Title: STAT1 Signal transducer and activator of transcription, Gallus gallus [Q5ZJK3]

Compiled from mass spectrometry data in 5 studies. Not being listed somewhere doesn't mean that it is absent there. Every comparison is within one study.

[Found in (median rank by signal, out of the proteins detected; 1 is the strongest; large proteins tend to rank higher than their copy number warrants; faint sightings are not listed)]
• bursa of Fabricius (Gallus gallus with Reticuloendotheliosis virus): rank 370 of 5600 (1 study)
• midbrain: rank 2500 of 5800 (1 study)
• liver: rank 2400 of 5300 (1 study)
• DT40 cells: rank 2900 of 6100 (1 study)
• chondrogenic micromass culture: rank 3000 of 5900 (1 study)